Fermt3 (FERM domain containing kindlin 3) in Rattus norvegicus

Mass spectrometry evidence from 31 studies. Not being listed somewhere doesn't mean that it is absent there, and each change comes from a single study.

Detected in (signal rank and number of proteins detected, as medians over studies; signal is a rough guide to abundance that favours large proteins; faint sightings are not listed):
• thymus: no. 230 of 3800 (1 study)
• NR8383 cells: no. 300 of 6000 (1 study)
• biotube graft: no. 250 of 1600 (1 study)
• lung: no. 860 of 7600 (2 studies, 810 to 900)
• blood: no. 440 of 1400 (1 study)
• left atrium: no. 900 of 5600 (1 study)
• right atrium: no. 1200 of 5700 (1 study)
• neurointermediate lobe of pituitary: no. 1700 of 7400 (2 studies, 1500 to 1800)
• right ventricle: no. 1400 of 5300 (1 study)
• glomerulus: no. 1600 of 6200 (1 study)
• heart left ventricle: no. 1500 of 3600 (2 studies, 820 to 2300)
• primitive heart tube: no. 2300 of 7100 (1 study)
• skeletal muscle: no. 1700 of 3400 (1 study)
• left ventricle: no. 2200 of 5400 (1 study)
• liver: no. 2100 of 3900 (6 studies, 950 to 2700)
• heart: no. 2700 of 5500 (2 studies, 1600 to 3800)
• kidney tubules: no. 2900 of 5900 (1 study)
• prostate: no. 2700 of 3900 (1 study)
• kidney: no. 4100 of 7300 (3 studies, 2900 to 4100)
• frontal cortex: no. 4000 of 6700 (1 study)
• spinal cord: no. 4300 of 6900 (2 studies, 3700 to 5000)
• heart primordium: no. 5000 of 7200 (1 study)

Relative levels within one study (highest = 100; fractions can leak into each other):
• lung 100, skeletal muscle 33, kidney 18, testis 4

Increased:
• MCAO with 7 days reperfusion vs sham — right cerebral cortex of adult rats — 2.6-fold (n=4)
• MCAO with 14 days reperfusion vs sham — right cerebral cortex of adult rats — 1.9-fold (n=4)
• 4 h after 13.5 min ischemia-reperfusion vs early time point, without preconditioning — left ventricular myocardium of adult male Sprague-Dawley rats — 4.6-fold (n=8)
• NHE6 knockout vs wild type — hippocampus of young (1.5-month-old) male rats — 1.5-fold (n=7)
• NHE6 knockout vs wild type — hippocampus of 8.5-month-old male rats — 1.7-fold (n=7)
• 3 days of differentiation vs undifferentiated myoblasts — membrane-enriched fraction of rat L6 myoblast cell line differentiated into myotubes — 1.6-fold (n=3)
• 7-day myotubes vs undifferentiated myoblasts — membrane-enriched fraction of rat L6 myoblast cell line differentiated into myotubes — 2.4-fold (n=3)
• 3 h after oleic acid vs before treatment — lung tissue of rats — 1.7-fold (n=3)

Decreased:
• angiotumoroid (tumor cells plus microvascular fragments) vs microvascular fragment spheroid — angiotumoroids of primary rat breast tumor cells co-cultured with adipose-derived microvascular fragments in low-attachment culture vs spheroids of rat adipose-derived microvascular fragments grown in low-attachment culture — 2.7-fold (n=4)
• ischemic preconditioning vs no preconditioning, 4 h after reperfusion from 13.5 min ischemia — left ventricular myocardium of adult male Sprague-Dawley rats — 3-fold (n=8)

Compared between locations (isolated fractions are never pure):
• defect callus with scaffold vs contralateral bone, diabetic rats, 21 days — femoral bone tissue of rats — 2.2-fold lower (n=4)
• tubules vs glomeruli, after ex vivo perifusion — Rattus norvegicus — 3.3-fold lower (n=3)
• lung vs kidney — Rattus norvegicus — 5.3-fold higher (n=4)
• leg muscle vs kidney — Rattus norvegicus — 2-fold higher (n=4)